**Oryza sativa OSJNBb0024N19.16 (Os03g0685900 protein) [A3ALI6]**

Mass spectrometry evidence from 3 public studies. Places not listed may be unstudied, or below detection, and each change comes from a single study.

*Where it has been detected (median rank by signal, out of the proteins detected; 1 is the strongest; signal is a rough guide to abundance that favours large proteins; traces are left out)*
leaf  #3500 of 7700 (2 studies, 2600 to 4300)
seed  #3500 of 6000 (1 study)

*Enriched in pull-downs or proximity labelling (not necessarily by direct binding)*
pull-down from GPX1-overexpressing line vs wild type, in pull-downs from native extracts of 2-week-old rice seedlings: 4.5-fold (n=3)